== Mycobacterium tuberculosis Conserved protein (Rv3269) ==

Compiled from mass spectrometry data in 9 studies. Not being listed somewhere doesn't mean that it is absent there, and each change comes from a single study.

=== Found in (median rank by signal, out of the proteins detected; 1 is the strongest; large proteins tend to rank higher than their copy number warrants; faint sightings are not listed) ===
- cultured cells; rank 130 of 2000 (7 studies, 110 to 690)

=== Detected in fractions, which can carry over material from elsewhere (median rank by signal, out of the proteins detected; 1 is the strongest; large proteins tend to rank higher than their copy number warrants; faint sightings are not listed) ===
- cultured cells, culture medium; rank 180 of 760 (2 studies, 140 to 220)

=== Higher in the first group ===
- acid stress pH 4.5 vs pH 6.5 — culture filtrate of Mycobacterium tuberculosis clinical isolate S169 cultures — 5.8× (n=3)
- telaprevir vs untreated — culture supernatant of Mycobacterium tuberculosis — 1.9× (n=3)

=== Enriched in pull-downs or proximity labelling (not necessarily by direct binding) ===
- mutant TB15.3 pull-down vs FLAG control — anti-FLAG pull-downs from Mycobacterium tuberculosis H37Rv — 2.1× (n=3)